## Oryza sativa a3, Plasma membrane ATPase

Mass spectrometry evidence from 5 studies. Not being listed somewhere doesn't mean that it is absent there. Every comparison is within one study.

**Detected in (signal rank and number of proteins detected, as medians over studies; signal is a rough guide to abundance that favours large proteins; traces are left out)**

shoot — #180 of 4300 (1 study)
shoot (Oryza sativa with Rhizoctonia solani) — #200 of 4300 (1 study)
seedling — #1100 of 4200 (1 study)
leaf — #2200 of 8200 (2 studies, 380 to 4000)

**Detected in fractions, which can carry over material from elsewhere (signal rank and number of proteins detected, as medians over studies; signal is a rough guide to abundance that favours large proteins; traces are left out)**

leaf sheath, plasma membrane — #7 of 1900 (1 study)
leaf, plasma membrane — #15 of 2000 (1 study)
shoot, extracellular vesicles — #26 of 3900 (1 study)
etiolated seedling, plasma membrane — #16 of 1500 (1 study)
shoot, extracellular vesicles (Oryza sativa with Rhizoctonia solani) — #42 of 3300 (1 study)